**Cyclin-dependent kinase 2 homolog (PF3D7_0417800) in Plasmodium falciparum**

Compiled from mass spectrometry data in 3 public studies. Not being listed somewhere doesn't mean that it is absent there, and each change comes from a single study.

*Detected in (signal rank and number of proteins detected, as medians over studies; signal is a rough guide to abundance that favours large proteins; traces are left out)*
- gametocytes; no. 2400 of 4300 (1 study)
- cultured cells; no. 2500 of 3800 (2 studies, 2200 to 2700)
- asexual blood stage (Plasmodium falciparum with Homo sapiens); no. 4000 of 5900 (1 study)

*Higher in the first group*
- Plasmodium falciparum parasites in cultured human red blood cells, whole cell lysate; GID2 knockout vs wild type: 1.6× (n=5)